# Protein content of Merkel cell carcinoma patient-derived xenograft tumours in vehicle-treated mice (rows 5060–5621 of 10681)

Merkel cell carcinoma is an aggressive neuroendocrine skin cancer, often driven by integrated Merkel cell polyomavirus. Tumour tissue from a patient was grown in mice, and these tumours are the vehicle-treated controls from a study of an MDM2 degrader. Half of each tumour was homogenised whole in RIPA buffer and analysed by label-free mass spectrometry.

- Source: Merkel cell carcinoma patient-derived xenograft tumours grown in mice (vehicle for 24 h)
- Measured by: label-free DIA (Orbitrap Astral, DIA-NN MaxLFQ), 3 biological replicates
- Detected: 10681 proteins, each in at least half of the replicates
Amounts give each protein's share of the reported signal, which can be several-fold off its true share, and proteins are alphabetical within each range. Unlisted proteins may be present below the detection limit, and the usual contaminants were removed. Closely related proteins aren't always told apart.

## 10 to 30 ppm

- ABI3BP
- ABRAXAS1
- ACAD10
- ACOT11
- ACP2
- ACSF2
- ACTR1B
- ACY1
- ADNP2
- ADPRH
- AKAP9
- ALG6
- ALPG
- ALS2
- AMBRA1
- AMER2
- ANAPC4
- ANAPC5
- ANK2
- ANKFY1
- ANKRD13A
- ANKRD35
- ANLN
- AOC3
- APAF1
- APBA2
- APPL2
- ARFIP2
- ARHGAP39
- ARHGAP5
- ARHGEF11
- ARHGEF18
- ARID3A
- ARID4B
- ARL1
- ARL10
- ARL14EP
- ARMC9
- ASPN
- ATF2
- ATG5
- ATP6V1G2
- AURKA
- AVEN
- B3GALT6
- B3GLCT
- BCL2
- BCL2L1
- BIRC2
- BLTP1
- BMP1
- BOD1
- BRAP
- BRD7
- BRPF1
- C18orf21
- C8G
- CA9
- CACNA1S
- CADM2
- CADPS
- CAMKK2
- CAND2
- CARMIL2
- CAVIN3
- CCDC180
- CCDC22
- CCDC39
- CCDC50
- CCDC91
- CCM2
- CCN2
- CCNB1
- CCNE2
- CD248
- CD55
- CDC20B
- CDCA8
- CENPH
- CENPI
- CEP170B
- CEP57
- CEP85
- CERT1
- CHD7
- CHGB
- CHM
- CHTF8
- CHUK
- CIR1
- CIZ1
- CLEC16A
- CLK3
- CMC1
- CMC4
- COBLL1
- COL4A1
- COL5A1
- COMMD5
- COX17
- CPA3
- CPXM2
- CRYL1
- CSPG4
- CTU2
- CUL7
- CWC25
- CYBC1
- CYGB
- CYP2D7
- DACT3
- DAPK3
- DCAF5
- DCP2
- DDX31
- DDX51
- DDX55
- DDX59
- DENND10
- DGCR8
- DHRS11
- DHX33
- DHX34
- DIPK1B
- DLG4
- DLGAP4
- DNAH1
- DNAJC1
- DOCK4
- DOLPP1
- DPH2
- DPY19L3
- DPY19L4
- DTD1
- DTD2
- DTNBP1
- DTX3
- DUSP11
- DYM
- EAF1
- EAPP
- ECSIT
- ECT2
- EFNA1
- EIF2D
- ENDOD1
- EPB41L1
- EPB41L2
- ERCC4
- ERI1
- ERLEC1
- EXOG
- EYA3
- FAM107B
- FAM186B
- FAM221A
- FAM76A
- FAM83G
- FAM83H
- FANCG
- FARP1
- FARP2
- FARS2
- FBP2
- FBXL18
- FBXO45
- FERRY3
- FMN2
- FNBP1L
- FRK
- FUT9
- GATD1
- GBF1
- GCFC2
- GCH1
- GFER
- GHDC
- GINS3
- GLS2
- GNL3L
- GNPNAT1
- GTPBP2
- GUF1
- H1-6
- HABP4
- HAL
- HAUS6
- HAUS8
- HCLS1
- HDAC7
- HEATR5B
- HECA
- HGH1
- HID1
- HINT3
- HPDL
- HYI
- IFT46
- IFT80
- IGFBP3
- IGSF21
- IL5RA
- IMMP1L
- IMPACT
- IMPDH1
- INPP4A
- INPP5B
- INTS14
- INTS15
- IPO13
- IREB2
- IRS1
- IRS2
- IRX2
- ITGA5
- ITGAM
- ITGB1BP1
- ITSN2
- JMY
- JPH1
- KAT2A
- KCTD18
- KDM2A
- KDM2B
- KDM4B
- KIF11
- KIF16B
- KIF22
- KIF26A
- KIF7
- KIFBP
- KIN
- KLHL22
- KLK11
- KMT2C
- KNG1
- KSR1
- LAMTOR3
- LBH
- LCMT2
- LIMD2
- LITAF
- LMTK2
- LPGAT1
- LRATD2
- LRP11
- LRP8
- LRRC42
- LSR
- LUZP1
- LYSMD2
- MAN2A2
- MAP7D1
- MAPK11
- MARVELD1
- MB21D2
- MBD2
- MBTD1
- MCUR1
- MED26
- MED8
- MEF2A
- MEGF8
- METTL16
- MFF
- MFSD10
- MFSD4B
- MGAT5
- MGMT
- MIDEAS
- MIS18BP1
- MLF2
- MLLT1
- MLST8
- MMAB
- MMP14
- MMS22L
- MORC3
- MPG
- MPZL1
- MRC2
- MRM1
- MRPL41
- MRPL42
- MSL3
- MSRB3
- MT-ND2
- MT1F
- MTERF3
- MTFMT
- MTFR2
- MTHFS
- MTIF3
- MTMR12
- MTMR2
- MXRA8
- MYLK
- MYO18B
- N4BP2L1
- N4BP2L2
- NAA35
- NAA40
- NADK
- NADSYN1
- NAIP
- NCDN
- NCOA6
- NEK1
- NEMP1
- NEPRO
- NFYA
- NKAP
- NMT2
- NOC4L
- NOCT
- NOL8
- NR2F2
- NRBP1
- NRCAM
- NRXN2
- NSD1
- NSD3
- NTN3
- NUBPL
- NUDT15
- NUDT2
- NXN
- ODR4
- OLFM1
- ORC1
- OSBPL11
- OSBPL7
- OTUD3
- OXSM
- P3H4
- PAPOLG
- PAQR4
- PARD3
- PAXBP1
- PBX1
- PCBP4
- PCNT
- PDLIM2
- PDRG1
- PEX11B
- PEX14
- PEX5
- PHC1
- PHF12
- PHKA2
- PIAS1
- PIEZO2
- PIGU
- PITPNM2
- PKN1
- PLCL2
- PLEKHG4
- PLGRKT
- PLIN4
- PLSCR1
- PLXND1
- PNPLA8
- PNPO
- POLE4
- POLH
- POMGNT1
- POMGNT2
- POP4
- PPFIA3
- PPP1R12C
- PPP2R5A
- PPP3CB
- PRKAA2
- PRKACB
- PRKAG1
- PRKCA
- PRMT3
- PROK2
- PROX1
- PRR36
- PTGFRN
- PTPRK
- PUS3
- PUSL1
- PXK
- PXMP2
- PYCARD
- QTRT2
- R3HDM2
- RAB12
- RAB34
- RAB3IL1
- RAB40C
- RABGAP1L
- RACGAP1
- RAD1
- RAPGEF6
- RARA
- RBBP8
- RBFOX1
- RBM19
- RBM34
- RBSN
- RENBP
- RFX3
- RGS10
- RINL
- RINT1
- RIPK4
- RLF
- RMND1
- RNF128
- RNF14
- RNF213
- RNF5
- RRAGC
- RRM2B
- RTF2
- RTN4R
- RUNDC3A
- SAMD11
- SCAF1
- SCAMP2
- SCUBE3
- SELENOK
- SELENOO
- SERAC1
- SERINC1
- SFXN4
- SGPL1
- SH2D5
- SH3BGRL2
- SH3BP2
- SHPRH
- SHROOM2
- SIGMAR1
- SIRT5
- SIX3
- SKP2
- SLC25A33
- SLC30A9
- SLC35E1
- SLC7A6
- SMAP1
- SMG9
- SORBS1
- SORL1
- SOS1
- SPATS2
- SPRYD7
- SQOR
- SRCAP
- SRF
- SRSF12
- SSNA1
- STAT2
- STAU2
- STIM1
- STK38L
- STXBP5
- SUOX
- SUPV3L1
- SV2A
- SYNPO
- SYT7
- TAB1
- TADA3
- TAF1
- TAF6L
- TAF7
- TAF9B
- TANC2
- TBC1D22A
- TBC1D22B
- TBCK
- TBPL1
- TBXT
- TCEAL4
- TCF3
- TDRKH
- TECPR2
- TENT4B
- TFB2M
- TFDP1
- TFEB
- TGFB1I1
- TGS1
- THADA
- TIMMDC1
- TIMP3
- TJP3
- TM9SF1
- TMBIM6
- TMCC3
- TMEM19
- TMEM87B
- TNFAIP3
- TNNT3
- TONSL
- TOX4
- TP53I11
- TP53I3
- TRIM26
- TRIOBP
- TRIP10
- TRIT1
- TSC22D3
- TSSC4
- TTC4
- TTC5
- TTC7A
- TTC7B
- TUBB8
- TUBGCP6
- UBE2B
- UBE2F
- UBE4B
- UBR2
- UFSP2
- UHRF2
- UNC119B
- UPF2
- USP16
- VMP1
- VPS39
- VPS8
- VTI1A
- WASHC2C
- WDR19
- WDR45B
- WDR62
- WDR91
- XXYLT1
- YIF1B
- YPEL5
- ZC2HC1A
- ZCCHC17
- ZCCHC3
- ZCCHC9
- ZFAND1
- ZFAND5
- ZFYVE16
- ZFYVE19
- ZHX1
- ZMIZ2
- ZNF131
- ZNF330
- ZNF331
- ZNF414
- ZNF417
- ZNF420
- ZNF446
- ZNF48
- ZNF592
- ZNF655
- ZNF672
- ZNF7
- ZNF70
- ZNF91
- ZNG1B
- ZXDC
- ZZZ3